## Hydrogenase accessory protein HypB (Fjoh_3904), Flavobacterium johnsoniae [A5FD02]

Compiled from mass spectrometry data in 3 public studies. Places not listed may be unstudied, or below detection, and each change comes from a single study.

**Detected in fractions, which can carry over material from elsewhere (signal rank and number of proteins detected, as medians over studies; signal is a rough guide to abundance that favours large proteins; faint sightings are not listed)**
- cultured cells, outer membrane	#120 of 1800 (1 study)
- cultured cells, soluble fraction	#170 of 2400 (1 study)
- cultured cells, membranes	#270 of 1800 (1 study)

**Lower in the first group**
- BamA depletion (aTC removed 6 h) vs BamA induced (with aTC), in membranes of Flavobacterium johnsoniae UW101 bamA depletion strain grown in CYE medium: 2.6-fold (n=3)